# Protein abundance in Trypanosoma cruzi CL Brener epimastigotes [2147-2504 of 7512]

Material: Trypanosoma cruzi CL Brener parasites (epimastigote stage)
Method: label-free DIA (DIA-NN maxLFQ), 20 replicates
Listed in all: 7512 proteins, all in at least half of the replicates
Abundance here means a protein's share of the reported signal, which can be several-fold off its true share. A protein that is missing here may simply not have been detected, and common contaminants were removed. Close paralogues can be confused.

Tc00.1047053506773.170 – Uncharacterized protein; 52 ppm
Tc00.1047053507257.60 – fumarate hydratase; 52 ppm
Tc00.1047053507055.20 – B30.2/SPRY domain-containing protein; 52 ppm
Tc00.1047053507221.70 – Uncharacterized protein; 52 ppm
Tc00.1047053506559.530 – Protein phosphatase 2C, putative; 52 ppm
Tc00.1047053508897.110 – peptidylprolyl isomerase; 52 ppm
Tc00.1047053510285.20 – Uncharacterized protein; 52 ppm
Tc00.1047053511727.30 – Calpain-like cysteine peptidase, putative; 52 ppm
Tc00.1047053508817.70 – DNA repair protein RAD50; 52 ppm
Tc00.1047053506925.190 – Prefoldin subunit 4; 52 ppm
Tc00.1047053509561.30 – Citrate transporter, putative; 51 ppm
Tc00.1047053506531.30 – SET domain-containing protein; 51 ppm
Tc00.1047053508647.40 – Replication factor C, subunit 1, putative; 51 ppm
Tc00.1047053506401.50 – Malonyl-CoA decarboxylase, mitochondrial, putative; 51 ppm
Tc00.1047053511421.50 – Transmembrane protein; 51 ppm
Tc00.1047053503925.70 – Uncharacterized protein; 51 ppm
Tc00.1047053506865.30 – Uncharacterized protein; 51 ppm
Tc00.1047053506221.80 – NAD+ synthase, putative; 51 ppm
Tc00.1047053510143.60 – C2H2-type domain-containing protein; 51 ppm
Tc00.1047053506247.270 – Replication factor C, subunit 5, putative; 51 ppm
Tc00.1047053509791.90 – Uncharacterized protein; 51 ppm
Tc00.1047053508693.90 – Peroxisomal ATPase PEX1; 51 ppm
Tc00.1047053506679.80 – Protein kinase, putative; 51 ppm
Tc00.1047053511753.130 – U3 small nuclear ribonucloprotein (SnRNP), putative; 51 ppm
Tc00.1047053508479.230 – RING-type E3 ubiquitin transferase (cysteine targeting); 51 ppm
Tc00.1047053508323.94 – Peptidyl-prolyl cis-trans isomerase; 51 ppm
Tc00.1047053504045.20 – TPM domain-containing protein; 51 ppm
Tc00.1047053506925.40 – DNA-directed RNA polymerase subunit beta; 51 ppm
Tc00.1047053506155.10 – Uncharacterized protein; 51 ppm
Tc00.1047053506559.80 – NAD-dependent protein deacylase; 51 ppm
Tc00.1047053508479.250 – Membrane-bound acid phosphatase 2, putative; 51 ppm
Tc00.1047053506945.220 – non-specific serine/threonine protein kinase; 51 ppm
Tc00.1047053503841.20 – CBS domain-containing protein; 51 ppm
Tc00.1047053507053.110 – IC97/Casc1 N-terminal domain-containing protein; 51 ppm
Tc00.1047053507009.30 – ribulose-phosphate 3-epimerase; 51 ppm
Tc00.1047053511491.20 – Uncharacterized protein; 51 ppm
Tc00.1047053503471.10 – Protein tyrosine phosphatase PRL-1; 51 ppm
Tc00.1047053504109.60 – Uncharacterized protein; 51 ppm
Tc00.1047053510737.110 – Replication factor C, subunit 3, putative; 51 ppm
Tc00.1047053506567.90 – Thioredoxin domain-containing protein; 51 ppm
Tc00.1047053509979.30 – Fibronectin type-III domain-containing protein; 51 ppm
Tc00.1047053511067.10 – Tubulin folding cofactor D, putative; 51 ppm
Tc00.1047053510187.234 – Tyrosine specific protein phosphatase, putative; 51 ppm
Tc00.1047053508927.20 – ABC transporter domain-containing protein; 50 ppm
Tc00.1047053506789.310 – MYND-type domain-containing protein; 50 ppm
Tc00.1047053511511.130 – SET domain-containing protein; 50 ppm
Tc00.1047053507527.10 – tRNA (adenine(58)-N(1))-methyltransferase; 50 ppm
Tc00.1047053506297.40 – MIF4G domain-containing protein; 50 ppm
Tc00.1047053506579.40 – Major facilitator superfamily (MFS) profile domain-containing protein; 50 ppm
Tc00.1047053508439.30 – Regulator of chromosome condensation 1-like protein; 50 ppm
Tc00.1047053508241.120 – Ribosomal RNA-processing protein 44; 50 ppm
Tc00.1047053508543.90 – Calcium-transporting ATPase; 50 ppm
Tc00.1047053507811.20 – AP-3 complex subunit delta; 50 ppm
Tc00.1047053508323.84 – peptidylprolyl isomerase; 50 ppm
Tc00.1047053507019.60 – Uncharacterized protein; 50 ppm
Tc00.1047053510749.30 – Phosphoinositide-binding protein, putative; 50 ppm
Tc00.1047053511249.10 – ADP/ATP translocase; 50 ppm
Tc00.1047053509997.20 – Tryparedoxin, putative; 50 ppm
Tc00.1047053507541.20 – Uncharacterized protein; 50 ppm
Tc00.1047053511491.140 – Uncharacterized protein; 50 ppm
Tc00.1047053506147.110 – Flagellar attachment zone protein 1 conserved domain-containing protein; 50 ppm
Tc00.1047053506739.209 – EIPR1-like beta-propeller domain-containing protein; 50 ppm
Tc00.1047053511557.10 – Prolyl endopeptidase; 50 ppm
Tc00.1047053507963.44 – DUF6787 domain-containing protein; 50 ppm
Tc00.1047053508173.40 – Mercaptopyruvate sulfurtransferase, putative; 50 ppm
Tc00.1047053507099.10 – AAA+ ATPase domain-containing protein; 50 ppm
Tc00.1047053511211.110 – Uncharacterized protein; 50 ppm
Tc00.1047053508501.280 – Uncharacterized protein; 50 ppm
Tc00.1047053510101.130 – inositol-polyphosphate 5-phosphatase; 50 ppm
Tc00.1047053508815.80 – EF-hand domain-containing protein; 50 ppm
Tc00.1047053507817.40 – EF-hand domain-containing protein; 50 ppm
Tc00.1047053508895.60 – RNA-binding protein, putative; 50 ppm
Tc00.1047053510105.20 – Ribosomal RNA processing protein 41A, putative; 50 ppm
Tc00.1047053503579.20 – Leucine-rich repeat protein (LRRP); 49 ppm
Tc00.1047053511911.102 – Uncharacterized protein; 49 ppm
Tc00.1047053511367.350 – Vacuolar protein sorting-associated protein 51 homolog; 49 ppm
Tc00.1047053511585.50 – EF-hand domain-containing protein; 49 ppm
Tc00.1047053506313.10 – Retrotransposon hot spot (RHS) protein, putative; 49 ppm
Tc00.1047053508831.150 – Nucleoporin; 49 ppm
Tc00.1047053510099.110 – Uncharacterized protein; 49 ppm
Tc00.1047053508899.140 – Kinesin-like protein; 49 ppm, found in 11 of 20
Tc00.1047053508813.50 – Oxidoreductase-like protein, putative; 49 ppm
Tc00.1047053509671.180 – Pru domain-containing protein; 49 ppm
Tc00.1047053447255.4 – Ubiquitin, putative; 49 ppm
Tc00.1047053510301.50 – BILBO1 N-terminal domain-containing protein; 49 ppm
Tc00.1047053511127.380 – Uncharacterized protein; 49 ppm
Tc00.1047053508207.230 – 6-phosphofructo-2-kinase/fructose-2, 6-biphosphatase, putative; 49 ppm
Tc00.1047053510105.9 – ATP-dependent DEAD/H RNA helicase, putative; 49 ppm
Tc00.1047053510315.10 – Inosine-adenosine-guanosine-nucleoside hydrolase, putative; 49 ppm
Tc00.1047053508465.110 – Short/branched chain specific acyl-CoA dehydrogenase, mitochondrial; 49 ppm
Tc00.1047053506503.50 – Uncharacterized protein; 49 ppm
Tc00.1047053508725.10 – CCR4-NOT transcription complex subunit 10; 49 ppm
Tc00.1047053511641.10 – Uncharacterized protein; 49 ppm
Tc00.1047053509591.60 – Phospholipid-transporting ATPase; 49 ppm
Tc00.1047053509647.180 – nicotinate phosphoribosyltransferase; 49 ppm
Tc00.1047053507447.19 – Microtubule-associated protein, putative; 49 ppm
Tc00.1047053510989.60 – Uncharacterized protein; 49 ppm
Tc00.1047053510735.60 – Uncharacterized protein; 49 ppm
JBP2 – Bifunctional helicase and thymine dioxygenase JBP2; 49 ppm
Tc00.1047053510535.20 – Abnormal spindle-like microcephaly-associated protein ASH domain-containing protein; 49 ppm
Tc00.1047053509997.40 – EF-hand domain-containing protein; 49 ppm
Tc00.1047053508173.110 – Cysteine protease, putative; 49 ppm
Tc00.1047053506559.500 – Coiled-coil flagellar protein, move backward only 2; 49 ppm
Tc00.1047053506811.150 – RING-type domain-containing protein; 49 ppm
Tc00.1047053510187.270 – COP-coated vesicle membrane protein erv25, putative; 49 ppm
Tc00.1047053507837.40 – CHORD domain-containing protein; 49 ppm
Tc00.1047053407477.50 – Cytochrome c oxidase VIII (COX VIII), putative; 49 ppm
Tc00.1047053508543.129 – Nucleoplasmin-like domain-containing protein; 49 ppm
Tc00.1047053506925.390 – MP44, putative; 49 ppm
Tc00.1047053504151.60 – Actin interacting protein-like protein, putative; 49 ppm
Tc00.1047053509099.30 – Paraflagellar rod protein, putative; 48 ppm
Tc00.1047053503965.39 – BAR domain-containing protein; 48 ppm
Tc00.1047053510741.124 – Dynein light chain; 48 ppm
Tc00.1047053508613.60 – MATH domain-containing protein; 48 ppm
Tc00.1047053509461.90 – Inositol 1,4,5-trisphosphate receptor; 48 ppm
Tc00.1047053508543.110 – Uncharacterized protein; 48 ppm
Tc00.1047053503571.10 – Flagellum-adhesion glycoprotein, putative; 48 ppm
Tc00.1047053506713.20 – Trans-sialidase; 48 ppm
Tc00.1047053506855.90 – Structural maintenance of chromosomes protein; 48 ppm
Tc00.1047053507623.40 – RNA-editing substrate-binding complex 5 protein domain-containing protein; 48 ppm
Tc00.1047053509429.310 – Beta-lactamase-related domain-containing protein; 48 ppm
Tc00.1047053509893.20 – Coiled-coil domain-containing protein 39; 48 ppm
Tc00.1047053506041.20 – D-alanyl-glycyl endopeptidase-like protein; 48 ppm
Tc00.1047053510303.220 – Uncharacterized protein; 48 ppm
Tc00.1047053507011.30 – CRAL-TRIO domain-containing protein; 48 ppm
Tc00.1047053508501.260 – Band 7 domain-containing protein; 48 ppm
Tc00.1047053509643.80 – DNA mismatch repair protein MSH2, putative; 48 ppm
Tc00.1047053507681.220 – RNA helicase; 48 ppm
Tc00.1047053507739.20 – Mitochondrial ATP-dependent zinc metallopeptidase, putative; 48 ppm
Tc00.1047053506925.380 – Uncharacterized protein; 48 ppm
Tc00.1047053511163.30 – NGG1 interacting factor 3, putative; 48 ppm
Tc00.1047053511115.40 – Transcription elongation factor S-II, putative; 48 ppm
Tc00.1047053508387.70 – Uncharacterized protein; 48 ppm
ARPC2 – Arp2/3 complex 34 kDa subunit; 48 ppm
Tc00.1047053509153.100 – Arginine N-methyltransferase, type III; 48 ppm
Tc00.1047053430605.40 – Sulfhydryl oxidase; 48 ppm
Tc00.1047053509213.170 – Transcription activator, putative; 48 ppm
Tc00.1047053508693.160 – LicD/FKTN/FKRP nucleotidyltransferase domain-containing protein; 48 ppm
Tc00.1047053510407.30 – GOLD domain-containing protein; 48 ppm
Tc00.1047053511229.100 – Uncharacterized protein; 48 ppm
Tc00.1047053509109.30 – Aminoglycoside phosphotransferase domain-containing protein; 48 ppm
Tc00.1047053506007.20 – RNA editing complex protein MP18, putative; 48 ppm
Tc00.1047053511321.26 – t-SNARE coiled-coil homology domain-containing protein; 48 ppm
Tc00.1047053507073.40 – Uncharacterized protein; 48 ppm
Tc00.1047053504069.120 – Amino acid transporter, putative; 48 ppm
Tc00.1047053510749.10 – Fumarylacetoacetase-like C-terminal domain-containing protein; 48 ppm
Tc00.1047053508307.150 – Uncharacterized protein; 48 ppm
Tc00.1047053506737.100 – Nucleoside 2-deoxyribosyltransferase; 48 ppm
Tc00.1047053409117.10 – Dynein light chain; 47 ppm
Tc00.1047053510771.9 – ubiquitinyl hydrolase 1; 47 ppm
Tc00.1047053504035.60 – Uncharacterized protein; 47 ppm
Tc00.1047053506627.110 – Phytanoyl-CoA dioxygenase; 47 ppm
Tc00.1047053508175.20 – Uncharacterized protein; 47 ppm
Tc00.1047053510075.40 – Transmembrane protein; 47 ppm
Tc00.1047053506525.150 – Uncharacterized protein; 47 ppm
Tc00.1047053509965.40 – Ubiquitin hydrolase, putative; 47 ppm
Tc00.1047053509729.10 – Uncharacterized protein; 47 ppm
Tc00.1047053508277.360 – Ubiquitin hydrolase, putative; 47 ppm
Tc00.1047053510687.100 – Unc104-like kinesin, putative; 47 ppm
Tc00.1047053506801.110 – CAF17 C-terminal domain-containing protein; 47 ppm
Tc00.1047053509537.50 – Flagellar Member 1; 47 ppm
Tc00.1047053509023.10 – EF-hand domain-containing protein; 47 ppm
Tc00.1047053504105.20 – Eukaryotic translation initiation factor 5, putative; 47 ppm
Tc00.1047053508275.9 – Dynein heavy chain, putative; 47 ppm
Tc00.1047053505231.10 – Dynein heavy chain, putative; 47 ppm
Tc00.1047053504411.10 – Nucleoporin; 47 ppm
Tc00.1047053507053.140 – Uncharacterized protein; 47 ppm
Tc00.1047053506305.20 – Magnesium-dependent phosphatase-1; 47 ppm
Tc00.1047053508933.10 – Dihydrolipoamide dehydrogenase, putative; 47 ppm
Tc00.1047053509215.10 – DNA polymerase; 47 ppm
Tc00.1047053510029.30 – CNH domain-containing protein; 47 ppm
Tc00.1047053511847.50 – SURF1-like protein; 47 ppm
Tc00.1047053511391.170 – Uncharacterized protein; 47 ppm
Tc00.1047053506503.56 – Uncharacterized protein; 47 ppm
Tc00.1047053510691.80 – START domain-containing protein; 47 ppm
Tc00.1047053503479.70 – Uncharacterized protein; 47 ppm
Tc00.1047053510575.140 – Uncharacterized protein; 47 ppm
Tc00.1047053510949.20 – Thioredoxin, putative; 47 ppm
Tc00.1047053510141.10 – Oxidoreductase, putative; 47 ppm
Tc00.1047053510519.40 – Protein kinase, putative; 47 ppm
Tc00.1047053506389.70 – Translation-associated element 2; 47 ppm
Tc00.1047053510291.30 – Protein phosphatase 2C-like, putative; 47 ppm
Tc00.1047053509967.170 – Dynein arm light chain, putative; 46 ppm
Tc00.1047053506829.80 – nicotinamidase; 46 ppm
Tc00.1047053509103.39 – Dynein heavy chain, putative; 46 ppm
Tc00.1047053508999.30 – Pre-mRNA-splicing factor 38; 46 ppm
Tc00.1047053507059.70 – Dihydroorotase, putative; 46 ppm
Tc00.1047053504109.80 – WD repeat-containing protein 19; 46 ppm
Tc00.1047053508409.270 – RNA-binding protein, putative; 46 ppm
Tc00.1047053510257.10 – PDZ domain-containing protein; 46 ppm
Tc00.1047053508479.180 – EF-hand domain-containing protein; 46 ppm
Tc00.1047053508777.180 – Prefoldin subunit 2, putative; 46 ppm, found in 19 of 20
Tc00.1047053506871.180 – AAA domain-containing protein; 46 ppm
Tc00.1047053508445.80 – Phosphatidylethanolamine-binding protein; 46 ppm
Tc00.1047053503903.50 – Multicopper oxidase; 46 ppm
Tc00.1047053506945.280 – Dynein regulatory complex subunit 3; 46 ppm
Tc00.1047053508277.340 – MIF4G domain-containing protein; 46 ppm
Tc00.1047053509395.90 – Proteasome assembly chaperone 3; 46 ppm
Tc00.1047053507093.320 – J domain-containing protein; 46 ppm
Tc00.1047053511037.20 – L-2-hydroxyglutarate dehydrogenase, mitochondrial; 46 ppm
Tc00.1047053506885.124 – Phosphatidylinositol:ceramide inositolphosphotransferase; 46 ppm
Tc00.1047053507993.260 – Glucosidase II subunit alpha; 46 ppm
Tc00.1047053510643.190 – Retrotransposon hot spot (RHS) protein, putative; 46 ppm
Tc00.1047053508317.80 – alpha-1,2-Mannosidase; 46 ppm
Tc00.1047053508879.60 – Nicalin; 46 ppm
Tc00.1047053511589.74 – Membrane-bound acid phosphatase 2; 46 ppm
Tc00.1047053511621.180 – Thioredoxin domain-containing protein; 46 ppm
Tc00.1047053506959.70 – serine C-palmitoyltransferase; 46 ppm
Tc00.1047053510173.100 – Uncharacterized protein; 46 ppm
Tc00.1047053506165.10 – Zinc finger, MYND-type containing 10; 46 ppm
Tc00.1047053509167.180 – Kinesin, putative; 46 ppm
Tc00.1047053510123.10 – Uncharacterized protein; 46 ppm
Tc00.1047053510629.440 – Uncharacterized protein; 46 ppm
Tc00.1047053509751.10 – Uncharacterized protein; 46 ppm
Tc00.1047053508557.29 – CRAL-TRIO domain-containing protein; 45 ppm
Tc00.1047053511303.50 – Uncharacterized protein; 45 ppm
Tc00.1047053504009.10 – F-box domain-containing protein; 45 ppm
Tc00.1047053510691.30 – Cyclic nucleotide-binding domain-containing protein; 45 ppm
Tc00.1047053506145.40 – HEAT repeat-containing protein 1; 45 ppm
Tc00.1047053506201.50 – Transcription factor Pcc1; 45 ppm
Tc00.1047053506833.60 – UV excision repair protein RAD23; 45 ppm
Tc00.1047053506691.70 – Uncharacterized protein; 45 ppm
Tc00.1047053504881.40 – Uncharacterized protein; 45 ppm
Tc00.1047053506773.130 – Pumilio-repeat, RNA-binding protein, putative; 45 ppm
Tc00.1047053509289.30 – Uncharacterized protein; 45 ppm
Tc00.1047053510283.120 – Uncharacterized protein; 45 ppm
Tc00.1047053506401.90 – Centrin, putative; 45 ppm
Tc00.1047053511367.50 – Tetratricopeptide repeat protein; 45 ppm
Tc00.1047053509151.70 – Uncharacterized protein; 45 ppm
Tc00.1047053507681.180 – RNA uridylyltransferase; 45 ppm
Tc00.1047053508909.210 – Uncharacterized protein; 45 ppm
Tc00.1047053503865.50 – Ankyrin, putative; 45 ppm
Tc00.1047053506859.90 – Prefoldin, putative; 45 ppm
Tc00.1047053508461.530 – Uncharacterized protein; 45 ppm
Arp2 – Actin-related protein 2; 45 ppm
Tc00.1047053511439.80 – Symplekin C-terminal domain-containing protein; 45 ppm
Tc00.1047053433273.10 – Dynein heavy chain, putative; 45 ppm
Tc00.1047053511239.140 – 60S ribosomal protein, putative; 45 ppm
Tc00.1047053506363.40 – ER protein Pkr1; 45 ppm
Tc00.1047053503559.100 – Long-chain-fatty-acid-CoA ligase protein, putative; 45 ppm
Tc00.1047053510655.110 – Ribonuclease, putative; 45 ppm
Tc00.1047053511277.350 – Tubulin-specific chaperone, putative; 45 ppm
Tc00.1047053511321.20 – tRNA-dihydrouridine(47) synthase [NAD(P)(+)]; 45 ppm
Tc00.1047053504147.240 – C2 domain-containing protein; 45 ppm
Tc00.1047053506825.90 – C2 domain-containing protein; 45 ppm
Tc00.1047053510421.150 – Protein kinase, putative; 45 ppm
Tc00.1047053508569.70 – Uncharacterized protein; 45 ppm
Tc00.1047053507049.179 – Uncharacterized protein; 45 ppm
Tc00.1047053504255.50 – Elongin-C; 45 ppm
Tc00.1047053511827.30 – Uncharacterized protein; 45 ppm
Tc00.1047053507257.150 – Fungal lipase-like domain-containing protein; 45 ppm
Tc00.1047053507657.10 – Glutamamyl carboxypeptidase, putative; 45 ppm
Tc00.1047053508895.30 – Sarcoplasmic reticulum glycoprotein, putative; 45 ppm
Tc00.1047053510091.20 – Translation elongation factor KOW-like domain-containing protein; 45 ppm
Tc00.1047053507445.50 – Myosin heavy chain, putative; 45 ppm
Tc00.1047053511391.90 – Transmembrane 9 superfamily member; 45 ppm
Tc00.1047053508827.100 – Splicing factor 3B subunit 1, putative; 45 ppm
Tc00.1047053508277.90 – Uncharacterized protein; 45 ppm
Tc00.1047053504431.30 – Present in the outer mitochondrial membrane proteome 25; 44 ppm
Tc00.1047053506485.10 – Methyltransferase domain-containing protein; 44 ppm
Tc00.1047053509023.110 – Heat shock protein HslVU, ATPase subunit HslU, putative; 44 ppm
Tc00.1047053506729.90 – 60S ribosomal export protein NMD3; 44 ppm
Tc00.1047053506681.60 – Uncharacterized protein; 44 ppm
Tc00.1047053510861.14 – Proteasome activator complex subunit 4 C-terminal domain-containing protein; 44 ppm
Tc00.1047053506025.10 – MRP protein; 44 ppm, found in 11 of 20
Tc00.1047053504209.10 – Uncharacterized protein; 44 ppm
Tc00.1047053508177.70 – Uncharacterized protein; 44 ppm
Tc00.1047053507941.10 – LysM domain-containing protein; 44 ppm
Tc00.1047053509151.140 – 60S ribosomal protein L23a, putative; 44 ppm
Tc00.1047053506753.230 – Uncharacterized protein; 44 ppm
Tc00.1047053507143.30 – Uncharacterized protein; 44 ppm
Tc00.1047053506435.120 – RNA helicase; 44 ppm
Tc00.1047053507005.60 – Structural maintenance of chromosomes protein; 44 ppm
Tc00.1047053508307.50 – Uncharacterized protein; 44 ppm
Tc00.1047053508879.80 – RRM domain-containing protein; 44 ppm
Tc00.1047053511461.50 – Nuclear transmembrane protein; 44 ppm
Tc00.1047053509167.190 – Protein kinase-like protein, putative; 44 ppm
Tc00.1047053511153.110 – Lysosomal dipeptide transporter MFSD1; 44 ppm
Tc00.1047053506693.50 – Uncharacterized protein; 44 ppm
Tc00.1047053504079.6 – Selenide, water dikinase; 44 ppm
Tc00.1047053511283.10 – Nuclear segregation protein; 44 ppm
Tc00.1047053510299.30 – Uncharacterized protein; 44 ppm
Tc00.1047053508811.30 – Uncharacterized protein; 44 ppm
Tc00.1047053510165.40 – Uncharacterized protein; 44 ppm
Tc00.1047053503521.30 – Dynein light chain roadblock; 44 ppm
Tc00.1047053510577.50 – Rhomboid-like protein, putative; 44 ppm
Tc00.1047053504423.40 – Mitotubule-associated protein Gb4, putative; 44 ppm
Tc00.1047053507963.20 – Arginase, putative; 44 ppm
Tc00.1047053509769.63 – Ran-binding protein, putative; 44 ppm
Tc00.1047053508277.110 – Phosphodiesterase; 44 ppm
Tc00.1047053509793.50 – Uncharacterized protein; 44 ppm
Tc00.1047053504215.59 – Nrap protein domain-containing protein; 44 ppm
Tc00.1047053506239.50 – Palmitoyltransferase; 44 ppm, found in 17 of 20
Tc00.1047053508625.60 – PUB domain-containing protein; 44 ppm
Tc00.1047053511293.50 – Kinesin, putative; 44 ppm
Tc00.1047053511871.90 – Flagellar attachment zone protein 1 conserved domain-containing protein; 44 ppm
Tc00.1047053504153.10 – MEX67-like NTF2-like domain-containing protein; 44 ppm
Tc00.1047053509179.160 – Uncharacterized protein; 44 ppm
Tc00.1047053506363.50 – PROP1-like PPR domain-containing protein; 44 ppm
Tc00.1047053508153.100 – Acyltransferase, putative; 43 ppm
Tc00.1047053509337.10 – PH-like domain-containing protein; 43 ppm
Tc00.1047053511555.60 – E3 ubiquitin-protein ligase; 43 ppm
Tc00.1047053511911.110 – ATP-dependent RNA helicase; 43 ppm
Tc00.1047053503613.60 – inorganic diphosphatase; 43 ppm
Tc00.1047053504443.10 – Ubiquitin carboxyl-terminal hydrolase; 43 ppm
Tc00.1047053508899.30 – Cleavage stimulation factor 50 kDa subunit; 43 ppm
Tc00.1047053510609.30 – Nucleolar GTP-binding protein 2; 43 ppm
Tc00.1047053510359.300 – Uncharacterized protein; 43 ppm
Tc00.1047053510655.40 – Uncharacterized protein; 43 ppm
Tc00.1047053511731.40 – Uncharacterized protein; 43 ppm
Tc00.1047053504881.30 – Uncharacterized protein; 43 ppm
Tc00.1047053507009.40 – Galactokinase, putative; 43 ppm
Tc00.1047053508707.194 – Trypanosoma Tc-38 (p38) protein domain-containing protein; 43 ppm
Tc00.1047053510965.29 – SET domain-containing protein; 43 ppm
Tc00.1047053508479.274 – DNL-type domain-containing protein; 43 ppm
Tc00.1047053503465.30 – Iron-sulfur assembly protein 2; 43 ppm
Tc00.1047053507213.30 – Potassium voltage-gated channel, putative; 43 ppm
Tc00.1047053507507.20 – ADP-ribosylation factor GTPase activating protein 1, putative; 43 ppm
Tc00.1047053508211.30 – DAGKc domain-containing protein; 43 ppm
Tc00.1047053510479.11 – Retrotransposon hot spot (RHS) protein, putative; 43 ppm
Tc00.1047053508153.330 – Katanin-like protein, putative; 43 ppm
Tc00.1047053504827.150 – Uncharacterized protein; 43 ppm
Tc00.1047053503891.70 – Ribonuclease; 43 ppm
Tc00.1047053506241.50 – Arf-GAP domain-containing protein; 43 ppm
Tc00.1047053506989.160 – Peroxin-7; 43 ppm
Tc00.1047053506959.74 – Uncharacterized protein; 43 ppm
Tc00.1047053508257.230 – non-specific serine/threonine protein kinase; 43 ppm
Tc00.1047053509463.20 – Cytochrome c oxidase copper chaperone; 43 ppm
Tc00.1047053506573.60 – WW domain-containing protein; 43 ppm
Tc00.1047053507667.20 – Mitochondrial small ribosomal subunit Rsm22; 43 ppm
Tc00.1047053507795.100 – Large ribosomal subunit protein uL3m; 43 ppm
Tc00.1047053504077.40 – Elongation factor 2; 43 ppm
Tc00.1047053506957.23 – U3 small nucleolar RNA-associated protein 20 domain-containing protein; 43 ppm
Tc00.1047053504177.20 – Fatty acyl CoA synthetase 2, putative; 43 ppm
Tc00.1047053506733.130 – Potassium channel tetramerisation-type BTB domain-containing protein; 43 ppm
Tc00.1047053511321.10 – FG-GAP repeat protein, putative; 43 ppm
Tc00.1047053511741.40 – RNA-binding protein, putative; 43 ppm
Tc00.1047053510055.150 – Uncharacterized protein; 43 ppm
Tc00.1047053503687.20 – Glyceraldehyde-3-phosphate dehydrogenase, putative; 43 ppm
Tc00.1047053506705.50 – WW domain-containing protein; 43 ppm
Tc00.1047053503989.10 – Zinc finger protein 2, putative; 43 ppm
Tc00.1047053511367.70 – Dihydrolipoamide acetyltransferase, putative; 43 ppm
Tc00.1047053507623.50 – Oxidoreductase, putative; 43 ppm
Tc00.1047053510687.140 – Alkylated DNA repair protein, putative; 43 ppm
Tc00.1047053508813.80 – EF-hand domain-containing protein; 43 ppm
Tc00.1047053507023.10 – AP-4 complex subunit epsilon; 43 ppm
Tc00.1047053511237.100 – Ribosome production factor 2 homolog; 43 ppm
Tc00.1047053507711.240 – Uncharacterized protein; 42 ppm
Tc00.1047053508257.250 – HECT domain-containing protein; 42 ppm
Tc00.1047053511801.70 – Uncharacterized protein; 42 ppm
Tc00.1047053504175.20 – Vta1/callose synthase N-terminal domain-containing protein; 42 ppm
Tc00.1047053504741.60 – Transcription initiation protein, putative; 42 ppm
Tc00.1047053509455.100 – Exonuclease domain-containing protein; 42 ppm
Tc00.1047053511545.70 – Kinteoplast poly(A) polymerase complex 1 subunit; 42 ppm
Tc00.1047053508067.10 – Uncharacterized protein; 42 ppm
Tc00.1047053511753.50 – Uncharacterized protein; 42 ppm
Tc00.1047053508675.60 – Uncharacterized protein; 42 ppm
Tc00.1047053506661.110 – Small-subunit processome Utp12 domain-containing protein; 42 ppm